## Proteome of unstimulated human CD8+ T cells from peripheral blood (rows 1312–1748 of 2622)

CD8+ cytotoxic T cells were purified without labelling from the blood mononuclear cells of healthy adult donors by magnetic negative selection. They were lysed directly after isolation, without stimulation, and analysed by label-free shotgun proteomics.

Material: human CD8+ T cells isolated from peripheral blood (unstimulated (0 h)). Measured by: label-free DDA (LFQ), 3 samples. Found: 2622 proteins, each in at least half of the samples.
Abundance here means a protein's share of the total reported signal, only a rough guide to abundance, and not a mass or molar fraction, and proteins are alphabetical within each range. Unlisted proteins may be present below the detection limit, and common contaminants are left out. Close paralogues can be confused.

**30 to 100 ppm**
ABLIM1, Actin-binding LIM protein 1
ABRAXAS2, BRISC complex subunit Abraxas 2
ACO1, Cytoplasmic aconitate hydratase
ACOT1/ACOT2, Acyl-coenzyme A thioesterase 1
ACOT13, Acyl-coenzyme A thioesterase 13
ADGRE5, Adhesion G protein-coupled receptor E5
ADK, Adenosine kinase
AFG3L2, Mitochondrial inner membrane m-AAA protease component AFG3L2
AGFG1, Arf-GAP domain and FG repeat-containing protein 1
AGL, Glycogen debranching enzyme
AIMP2, Aminoacyl tRNA synthase complex-interacting multifunctional protein 2
AK3, GTP:AMP phosphotransferase AK3, mitochondrial
ALAD, Delta-aminolevulinic acid dehydratase
ALDH18A1, Delta-1-pyrroline-5-carboxylate synthase
ALDH6A1, Methylmalonate-semialdehyde/malonate-semialdehyde dehydrogenase [acylating], mitochondrial
AMPD2, AMP deaminase 2
AP1G1, AP-1 complex subunit gamma-1
AP2A2, AP-2 complex subunit alpha-2
AP3B1, AP-3 complex subunit beta-1
ARF4, ADP-ribosylation factor 4
ARHGAP17, Rho GTPase-activating protein 17
ARHGAP30, Rho GTPase-activating protein 30
ARHGAP9, Rho GTPase-activating protein 9
ARHGEF6, Rho guanine nucleotide exchange factor 6
ARID1A, AT-rich interactive domain-containing protein 1A
ARPP19, cAMP-regulated phosphoprotein 19
ATAD3A, ATPase family AAA domain-containing protein 3A
ATL3, Atlastin-3
ATP1B3, Sodium/potassium-transporting ATPase subunit beta-3
ATP2A2, Sarcoplasmic/endoplasmic reticulum calcium ATPase 2
ATP6V1B2, V-type proton ATPase subunit B, brain isoform
ATP6V1G1/ATP6V1G2, V-type proton ATPase subunit G 1
ATRX, Transcriptional regulator ATRX
ATXN2L, Ataxin-2-like protein
BABAM2, BRISC and BRCA1-A complex member 2
BASP1, Brain acid soluble protein 1
BAZ1B, Tyrosine-protein kinase BAZ1B
BCLAF1, Bcl-2-associated transcription factor 1
BLMH, Bleomycin hydrolase
BLVRA, Biliverdin reductase A
BLVRB, Flavin reductase (NADPH)
BPNT1, 3'(2'),5'-bisphosphate nucleotidase 1
BUD31, Protein BUD31 homolog
BZW1, eIF5-mimic protein 2
CARHSP1, Calcium-regulated heat-stable protein 1
CASP1, Caspase-1
CBR3, Carbonyl reductase [NADPH] 3
CCDC30, Coiled-coil domain-containing protein 30
CCS, Copper chaperone for superoxide dismutase
CD2, T-cell surface antigen CD2
CD7, T-cell antigen CD7
CDK1, Cyclin-dependent kinase 1
CDK5RAP3, CDK5 regulatory subunit-associated protein 3
CDKN1B, Cyclin-dependent kinase inhibitor 1B
CDS2, Phosphatidate cytidylyltransferase 2
CEP350, Centrosome-associated protein 350
CHCHD2/CHCHD2P9, Coiled-coil-helix-coiled-coil-helix domain-containing protein 2
CHERP, Calcium homeostasis endoplasmic reticulum protein
CISD1, CDGSH iron-sulfur domain-containing protein 1
CLTA, Clathrin light chain A
CNPY2, Protein canopy homolog 2
COASY, Bifunctional coenzyme A synthase
COL6A1, Collagen alpha-1(VI) chain
COPS5, COP9 signalosome complex subunit 5
COPS6, COP9 signalosome complex subunit 6
COPS8, COP9 signalosome complex subunit 8
COX6B1, Cytochrome c oxidase subunit 6B1
CPOX, Oxygen-dependent coproporphyrinogen-III oxidase, mitochondrial
CPSF7, Cleavage and polyadenylation specificity factor subunit 7
CREB1, Cyclic AMP-responsive element-binding protein 1
CSNK2A2, Casein kinase II subunit alpha'
CSTF1, Cleavage stimulation factor subunit 1
CSTF2T, Cleavage stimulation factor subunit 2 tau variant
CUTC, Copper homeostasis protein cutC homolog
CYB5A, Cytochrome b5
CZIB, CXXC motif containing zinc binding protein
DAD1, Dolichyl-diphosphooligosaccharide--protein glycosyltransferase subunit DAD1
DARS2, Aspartate--tRNA ligase, mitochondrial
DDI2, Protein DDI1 homolog 2
DDX47, Probable ATP-dependent RNA helicase DDX47
DDX54, ATP-dependent RNA helicase DDX54
DENND2D, DENN domain-containing protein 2D
DHX30, ATP-dependent RNA helicase DHX30
DIMT1, Dimethyladenosine transferase
DIS3, Exosome complex exonuclease RRP44
DNAJA2, DnaJ homolog subfamily A member 2
DNAJB11, DnaJ homolog subfamily B member 11
DOCK11, Dedicator of cytokinesis protein 11
DPP7, Dipeptidyl peptidase 2
DR1, Protein Dr1
DSTN, Destrin
DYNC1I2, Cytoplasmic dynein 1 intermediate chain 2
DYNLL2, Dynein light chain 2, cytoplasmic
DYNLRB1/DYNLRB2, Dynein light chain roadblock-type 1
EBNA1BP2, Probable rRNA-processing protein EBP2
ECI1, Enoyl-CoA delta isomerase 1, mitochondrial
EHD4, EH domain-containing protein 4
EIF2B4, Translation initiation factor eIF2B subunit delta
EIF3J, Eukaryotic translation initiation factor 3 subunit J
EIF3K, Eukaryotic translation initiation factor 3 subunit K
EIF4G2, Eukaryotic translation initiation factor 4 gamma 2
ELOC, Elongin-C
EMG1, Ribosomal RNA small subunit methyltransferase NEP1
EML3, Echinoderm microtubule-associated protein-like 3
ENOPH1, Enolase-phosphatase E1
EPPK1, Epiplakin
ETF1, Eukaryotic peptide chain release factor subunit 1
EXOSC6, Exosome complex component MTR3
FAF2, FAS-associated factor 2
FAHD1, Oxaloacetate tautomerase FAHD1, mitochondrial
FAM162A, Protein FAM162A
FBP1, Fructose-1,6-bisphosphatase 1
FIS1, Mitochondrial fission 1 protein
FKBP11, Peptidyl-prolyl cis-trans isomerase FKBP11
FSIP2, Fibrous sheath-interacting protein 2
FUBP3, Far upstream element-binding protein 3
FXN, Frataxin, mitochondrial
FXR1, RNA-binding protein FXR1
FYCO1, FYVE and coiled-coil domain-containing protein 1
G3BP2, Ras GTPase-activating protein-binding protein 2
GAR1, H/ACA ribonucleoprotein complex subunit 1
GCDH, Glutaryl-CoA dehydrogenase, mitochondrial
GIT1, ARF GTPase-activating protein GIT1
GLTP, Glycolipid transfer protein
GLYR1, Cytokine-like nuclear factor N-PAC
GNAS, Guanine nucleotide-binding protein G(s) subunit alpha isoforms short
GNB2/GNB4, Guanine nucleotide-binding protein G(I)/G(S)/G(T) subunit beta-2
GORASP2, Golgi reassembly-stacking protein 2
GPALPP1, GPALPP motifs-containing protein 1
GPS1, COP9 signalosome complex subunit 1
GPX4, Phospholipid hydroperoxide glutathione peroxidase GPX4
GRK6, G protein-coupled receptor kinase 6
GRPEL1, GrpE protein homolog 1, mitochondrial
GSPT1, Eukaryotic peptide chain release factor GTP-binding subunit ERF3A
GSTM2, Glutathione S-transferase Mu 2
GYG1, Glycogenin-1
H1-0, Histone H1.0
HAGH, Hydroxyacylglutathione hydrolase, mitochondrial
HDDC2, 5'-deoxynucleotidase HDDC2
HDGFL2, Hepatoma-derived growth factor-related protein 2
HDHD2, Haloacid dehalogenase-like hydrolase domain-containing protein 2
HEXB, Beta-hexosaminidase subunit beta
HSD17B12, Very-long-chain 3-oxoacyl-CoA reductase
HTATSF1, 17S U2 SnRNP complex component HTATSF1
IDH1, Isocitrate dehydrogenase [NADP] cytoplasmic
IK, Protein Red
IKBKG, NF-kappa-B essential modulator
IKZF1, DNA-binding protein Ikaros
IRF2BP2, Interferon regulatory factor 2-binding protein 2
ITPA, Inosine triphosphate pyrophosphatase
JPT2, Jupiter microtubule associated homolog 2
JUND, Transcription factor JunD
KGD4, Alpha-ketoglutarate dehydrogenase component 4
KIF2A, Kinesin-like protein KIF2A
KIF5B, Kinesin-1 heavy chain
LAMP2, Lysosome-associated membrane glycoprotein 2
LAMTOR1, Ragulator complex protein LAMTOR1
LANCL1, Glutathione S-transferase LANCL1
LARP1, La-related protein 1
LETM1, Mitochondrial proton/calcium exchanger protein
LNPEP, Leucyl-cystinyl aminopeptidase
LRBA, Lipopolysaccharide-responsive and beige-like anchor protein
LRRC59, Leucine-rich repeat-containing protein 59
LSM3, U6 snRNA-associated Sm-like protein LSm3
LSM6, U6 snRNA-associated Sm-like protein LSm6
LUC7L3, Luc7-like protein 3
LYAR, Cell growth-regulating nucleolar protein
LZIC, Protein LZIC
M6PR, Cation-dependent mannose-6-phosphate receptor
MACF1, Microtubule-actin cross-linking factor 1, isoforms 1/2/3/4/5
MAP2K2, Dual specificity mitogen-activated protein kinase kinase 2
MAPRE2, Microtubule-associated protein RP/EB family member 2
MAVS, Mitochondrial antiviral-signaling protein
MAX, Protein max
MESD, LRP chaperone MESD
MGMT, Methylated-DNA--protein-cysteine methyltransferase
MRE11, Double-strand break repair protein MRE11
MRPL12, Large ribosomal subunit protein bL12m
MTREX, Exosome RNA helicase MTR4
MTX2, Metaxin-2
MX2, Interferon-induced GTP-binding protein Mx2
MYG1, MYG1 exonuclease
NAE1, NEDD8-activating enzyme E1 regulatory subunit
NAT10, RNA cytidine acetyltransferase
NCBP1, Nuclear cap-binding protein subunit 1
NCOR1, Nuclear receptor corepressor 1
NDUFA2, NADH dehydrogenase [ubiquinone] 1 alpha subcomplex subunit 2
NDUFAB1, Acyl carrier protein, mitochondrial
NDUFB11, NADH dehydrogenase [ubiquinone] 1 beta subcomplex subunit 11, mitochondrial
NDUFB3, NADH dehydrogenase [ubiquinone] 1 beta subcomplex subunit 3
NDUFB4, NADH dehydrogenase [ubiquinone] 1 beta subcomplex subunit 4
NDUFB8, NADH dehydrogenase [ubiquinone] 1 beta subcomplex subunit 8, mitochondrial
NDUFS6, NADH dehydrogenase [ubiquinone] iron-sulfur protein 6, mitochondrial
NDUFS8, NADH dehydrogenase [ubiquinone] iron-sulfur protein 8, mitochondrial
NEDD8, Ubiquitin-like protein NEDD8
NEK9, Serine/threonine-protein kinase Nek9
NELFA, Negative elongation factor A
NFATC2, Nuclear factor of activated T-cells, cytoplasmic 2
NIF3L1, NIF3-like protein 1
NOSIP, Nitric oxide synthase-interacting protein
NUBP2, Cytosolic Fe-S cluster assembly factor NUBP2
NUCKS1, Nuclear ubiquitous casein and cyclin-dependent kinase substrate 1
NUP133, Nuclear pore complex protein Nup133
NUP35, Nucleoporin NUP35
NUP98, Nuclear pore complex protein Nup98-Nup96
OCIAD1, OCIA domain-containing protein 1
OGFR, Opioid growth factor receptor
OPTN, Optineurin
PAFAH1B3, Platelet-activating factor acetylhydrolase IB subunit alpha1
PAPOLA, Poly(A) polymerase alpha
PBDC1, Protein PBDC1
PBXIP1, Pre-B-cell leukemia transcription factor-interacting protein 1
PDCD11, Protein RRP5 homolog
PEF1, Peflin
PELP1, Proline-, glutamic acid- and leucine-rich protein 1
PFDN5, Prefoldin subunit 5
PIK3CD, Phosphatidylinositol 4,5-bisphosphate 3-kinase catalytic subunit delta isoform
PIN4, Peptidyl-prolyl cis-trans isomerase NIMA-interacting 4
PITHD1, PITH domain-containing protein 1
PLGRKT, Plasminogen receptor (KT)
PLRG1, Pleiotropic regulator 1
PMPCB, Mitochondrial-processing peptidase subunit beta
PNPT1, Polyribonucleotide nucleotidyltransferase 1, mitochondrial
POLDIP3, Polymerase delta-interacting protein 3
POLR1C, DNA-directed RNA polymerases I and III subunit RPAC1
POLR2A, DNA-directed RNA polymerase II subunit RPB1
POLR2C, DNA-directed RNA polymerase II subunit RPB3
POLR2E, DNA-directed RNA polymerases I, II, and III subunit RPABC1
POLR2H, DNA-directed RNA polymerases I, II, and III subunit RPABC3
PPAT, Amidophosphoribosyltransferase
PPIL1, Peptidyl-prolyl cis-trans isomerase-like 1
PPM1B, Protein phosphatase 1B
PPP1R8, Nuclear inhibitor of protein phosphatase 1
PPP2R5D, Serine/threonine-protein phosphatase 2A 56 kDa regulatory subunit delta isoform
PPP3CB, Serine/threonine-protein phosphatase 2B catalytic subunit beta isoform
PPP5C, Serine/threonine-protein phosphatase 5
PPP6C, Serine/threonine-protein phosphatase 6 catalytic subunit
PQBP1, Polyglutamine-binding protein 1
PRCP, Lysosomal Pro-X carboxypeptidase
PRKACA, cAMP-dependent protein kinase catalytic subunit alpha
PRKCA, Protein kinase C alpha type
PRKRA, Interferon-inducible double-stranded RNA-dependent protein kinase activator A
PRPF4, U4/U6 small nuclear ribonucleoprotein Prp4
PRPS1, Ribose-phosphate pyrophosphokinase 1
PSMD10, 26S proteasome non-ATPase regulatory subunit 10
PSMD9, 26S proteasome non-ATPase regulatory subunit 9
PSME3, Proteasome activator complex subunit 3
PTGES3, Prostaglandin E synthase 3
PTPN1, Tyrosine-protein phosphatase non-receptor type 1
PTPN11, Tyrosine-protein phosphatase non-receptor type 11
PTPN7, Tyrosine-protein phosphatase non-receptor type 7
PWP2, Periodic tryptophan protein 2 homolog
PYGM, Glycogen phosphorylase, muscle form
PYM1, Partner of Y14 and mago
Q6ZSR9, Uncharacterized protein FLJ45252
QDPR, Dihydropteridine reductase
RAB5B, Ras-related protein Rab-5B
RAB8B, Ras-related protein Rab-8B
RAP2B, Ras-related protein Rap-2b
RASSF5, Ras association domain-containing protein 5
RBM10, RNA-binding protein 10
RBM15, RNA-binding protein 15
RBM17, Splicing factor 45
RCOR1, REST corepressor 1
RELA, Transcription factor p65
RER1, Protein RER1
RNASET2, Ribonuclease T2
ROCK1, Rho-associated protein kinase 1
RRBP1, Ribosome-binding protein 1
RTCA, RNA 3'-terminal phosphate cyclase
RUNX3, Runt-related transcription factor 3
SAFB2, Scaffold attachment factor B2
SAMM50, Sorting and assembly machinery component 50 homolog
SAP18, Histone deacetylase complex subunit SAP18
SBDS, Ribosome maturation protein SBDS
SCAF4, SR-related and CTD-associated factor 4
SCAMP2, Secretory carrier-associated membrane protein 2
SCAMP3, Secretory carrier-associated membrane protein 3
SCLY, Selenocysteine lyase
SCP2, Sterol carrier protein 2
SEC11A, Signal peptidase complex catalytic subunit SEC11A
SEC13, Protein SEC13 homolog
SEC16A, Protein transport protein Sec16A
SEC23A, Protein transport protein Sec23A
SEC23B, Protein transport protein Sec23B
SEC23IP, SEC23-interacting protein
SEC31A, Protein transport protein Sec31A
SEC61A1/SEC61A2, Protein transport protein Sec61 subunit alpha isoform 1
SEC61B, Protein transport protein Sec61 subunit beta
SEH1L, Nucleoporin SEH1
SF3A2, Splicing factor 3A subunit 2
SF3B4, Splicing factor 3B subunit 4
SF3B6, Splicing factor 3B subunit 6
SH3GLB1, Endophilin-B1
SH3GLB2, Endophilin-B2
SIPA1, Signal-induced proliferation-associated protein 1
SIT1, Signaling threshold-regulating transmembrane adapter 1
SLC3A2, Amino acid transporter heavy chain SLC3A2
SMARCE1, SWI/SNF-related matrix-associated actin-dependent regulator of chromatin subfamily E member 1
SMNDC1, Survival of motor neuron-related-splicing factor 30
SNAP23, Synaptosomal-associated protein 23
SNRPC, U1 small nuclear ribonucleoprotein C
SNRPF, Small nuclear ribonucleoprotein F
SNX1, Sorting nexin-1
SNX6, Sorting nexin-6
SP3, Transcription factor Sp3
SPCS2, Signal peptidase complex subunit 2
SRM, Spermidine synthase
SRSF11, Serine/arginine-rich splicing factor 11
STARD9, StAR-related lipid transfer protein 9
STAT2, Signal transducer and activator of transcription 2
STAT5B, Signal transducer and activator of transcription 5B
STIM1, Stromal interaction molecule 1
STING1, Stimulator of interferon genes protein
STK38, Serine/threonine-protein kinase 38
STT3B, Dolichyl-diphosphooligosaccharide--protein glycosyltransferase subunit STT3B
STXBP2, Syntaxin-binding protein 2
SUGT1, Protein SGT1 homolog
SURF4, Surfeit locus protein 4
SYNE2, Nesprin-2
TBRG4, FAST kinase domain-containing protein 4
TERF2, Telomeric repeat-binding factor 2
TEX10, Testis-expressed protein 10
THOP1, Thimet oligopeptidase
TIMM13, Mitochondrial import inner membrane translocase subunit Tim13
TIMM44, Mitochondrial import inner membrane translocase subunit TIM44
TIMM8A, Mitochondrial import inner membrane translocase subunit Tim8 A
TIMM9, Mitochondrial import inner membrane translocase subunit Tim9
TIPRL, TIP41-like protein
TKFC, Triokinase/FMN cyclase
TMA7, Translation machinery-associated protein 7
TMCO1, Calcium load-activated calcium channel
TMED9, Transmembrane emp24 domain-containing protein 9
TNFAIP8L2, Tumor necrosis factor alpha-induced protein 8-like protein 2
TOP2A, DNA topoisomerase 2-alpha
TRIM25, E3 ubiquitin/ISG15 ligase TRIM25
TRIR, Telomerase RNA component interacting RNase
TRMT112, Multifunctional methyltransferase subunit TRM112-like protein
TRNT1, CCA tRNA nucleotidyltransferase 1, mitochondrial
TSC22D4, TSC22 domain family protein 4
TSNAX, Translin-associated protein X
U2SURP, U2 snRNP-associated SURP motif-containing protein
UBE2K, Ubiquitin-conjugating enzyme E2 K
UBE2M, NEDD8-conjugating enzyme Ubc12
UBQLN2, Ubiquilin-2
UBR4, E3 ubiquitin-protein ligase UBR4
UBXN1, UBX domain-containing protein 1
UCHL5, Ubiquitin carboxyl-terminal hydrolase isozyme L5
UFD1, Ubiquitin recognition factor in ER-associated degradation protein 1
UMPS, Uridine 5'-monophosphate synthase
USP47, Ubiquitin carboxyl-terminal hydrolase 47
VAMP8, Vesicle-associated membrane protein 8
VAV1, Proto-oncogene vav
VBP1, Prefoldin subunit 3
VIRMA, Protein virilizer homolog
VPS13C, Intermembrane lipid transfer protein VPS13C
VPS16, Vacuolar protein sorting-associated protein 16 homolog
VPS28, Vacuolar protein sorting-associated protein 28 homolog
VPS29, Vacuolar protein sorting-associated protein 29
WBP11, WW domain-binding protein 11
WDR82, WD repeat-containing protein 82
WNK1, Serine/threonine-protein kinase WNK1
WTAP, Pre-mRNA-splicing regulator WTAP
XAB2, Pre-mRNA-splicing factor SYF1
XPNPEP1, Xaa-Pro aminopeptidase 1
XPO7, Exportin-7
YLPM1, YLP motif-containing protein 1
YY1, Transcriptional repressor protein YY1
ZC3H11A, Zinc finger CCCH domain-containing protein 11A
ZFR, Zinc finger RNA-binding protein

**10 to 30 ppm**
AAAS, Aladin
AGA, N(4)-(beta-N-acetylglucosaminyl)-L-asparaginase
APOBEC3G, DNA dC->dU-editing enzyme APOBEC-3G
ARRB2, Beta-arrestin-2
ATG3, Ubiquitin-like-conjugating enzyme ATG3
ATP2B4/ATP2B1, Plasma membrane calcium-transporting ATPase 4
BCKDHA, 2-oxoisovalerate dehydrogenase subunit alpha, mitochondrial
CBL, E3 ubiquitin-protein ligase CBL
CIAPIN1, Anamorsin
CLINT1, Clathrin interactor 1
CNOT1, CCR4-NOT transcription complex subunit 1
COPS2, COP9 signalosome complex subunit 2
CUL1, Cullin-1
DDX50, ATP-dependent RNA helicase DDX50
DNTTIP2, Deoxynucleotidyltransferase terminal-interacting protein 2
DPM1, Dolichol-phosphate mannosyltransferase subunit 1
EIF2AK2, Interferon-induced, double-stranded RNA-activated protein kinase
FASN, Fatty acid synthase
FOXK1, Forkhead box protein K1
GABPA, GA-binding protein alpha chain
GGCT, Gamma-glutamylcyclotransferase
GON7, EKC/KEOPS complex subunit GON7
GSN, Gelsolin
GUK1, Guanylate kinase
GYS1, Glycogen [starch] synthase, muscle
HMGN1, Non-histone chromosomal protein HMG-14
HSD17B8, (3R)-3-hydroxyacyl-CoA dehydrogenase
HYPK, Huntingtin-interacting protein K
IDH3G, Isocitrate dehydrogenase [NAD] subunit gamma, mitochondrial
IFI35, Interferon-induced 35 kDa protein
ISG20, Interferon-stimulated gene 20 kDa protein
ITGAM, Integrin alpha-M
LIMA1, LIM domain and actin-binding protein 1
MANF, Mesencephalic astrocyte-derived neurotrophic factor
MFAP1, Microfibrillar-associated protein 1
MICOS13, MICOS complex subunit MIC13
MT-ND1, NADH-ubiquinone oxidoreductase chain 1
NDUFS7, NADH dehydrogenase [ubiquinone] iron-sulfur protein 7, mitochondrial
NIT1, Deaminated glutathione amidase
NUP88, Nuclear pore complex protein Nup88
OAS2, 2'-5'-oligoadenylate synthase 2
PATL1, Protein PAT1 homolog 1
PPCS, Phosphopantothenate--cysteine ligase
PPP1CC, Serine/threonine-protein phosphatase PP1-gamma catalytic subunit
PPT1, Palmitoyl-protein thioesterase 1
PPWD1, Peptidylprolyl isomerase domain and WD repeat-containing protein 1
PRDX4, Peroxiredoxin-4
PRMT5, Protein arginine N-methyltransferase 5
PRPF3, U4/U6 small nuclear ribonucleoprotein Prp3
SEC61G, Protein transport protein Sec61 subunit gamma
SP100, Nuclear autoantigen Sp-100
SRPRB, Signal recognition particle receptor subunit beta
STT3A, Dolichyl-diphosphooligosaccharide--protein glycosyltransferase subunit STT3A
SUMO1, Small ubiquitin-related modifier 1
TBL1XR1, F-box-like/WD repeat-containing protein TBL1XR1
TBL3, Transducin beta-like protein 3
TCEAL3/TCEAL6, Transcription elongation factor A protein-like 3
TFG, Protein TFG
THOC1, THO complex subunit 1
THOC2, THO complex subunit 2
TOMM6, Mitochondrial import receptor subunit TOM6 homolog
TRA2A, Transformer-2 protein homolog alpha
TRIM22, E3 ubiquitin-protein ligase TRIM22
TXNDC5, Thioredoxin domain-containing protein 5
UBA5, Ubiquitin-like modifier-activating enzyme 5
WDR43, WD repeat-containing protein 43
ZC3H15, Zinc finger CCCH domain-containing protein 15